## Lipoprotein (PP_0512) in Pseudomonas putida

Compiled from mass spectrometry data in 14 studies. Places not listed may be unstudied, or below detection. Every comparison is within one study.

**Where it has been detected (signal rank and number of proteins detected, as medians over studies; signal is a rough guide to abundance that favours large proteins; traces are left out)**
cultured cells — no. 1200 of 2000 (14 studies, middle half 1100 to 1300)

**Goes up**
Pseudomonas putida KT2440 CRISPRi strains engineered for isoprenol production; CRISPRi PP_0812+PP_0813 vs control strain: 1.6× (n=3)

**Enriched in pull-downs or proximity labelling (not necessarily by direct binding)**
Pseudomonas putida KT2440 cells labeled in situ and enriched on streptavidin; PQQ2 probe vs native PQQ: 2.2× (n=4)